# Cupriavidus necator clpC2 ATP-dependent Clp protease ATP-binding subunit

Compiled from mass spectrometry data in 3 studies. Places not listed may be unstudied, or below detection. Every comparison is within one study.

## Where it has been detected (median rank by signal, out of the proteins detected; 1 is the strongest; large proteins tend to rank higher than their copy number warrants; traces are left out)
- cultured cells: #160 of 3100 (2 studies, 9 to 320)

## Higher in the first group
- Cupriavidus necator H16 cells from substrate-limited chemostats; dilution rate 0.25 per h vs 0.05 per h, both fructose-limited: 2.4-fold (n=4)
- Cupriavidus necator H16 cells grown in J minimal medium with gluconate; nitrogen-limited vs balanced nitrogen medium: quantified only in nitrogen-limited (n=3, technical repeats)

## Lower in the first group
- Cupriavidus necator H16 strain 2071 autotrophic cultures; 5% CO2 vs 0.05% CO2: 3.6-fold (n=3)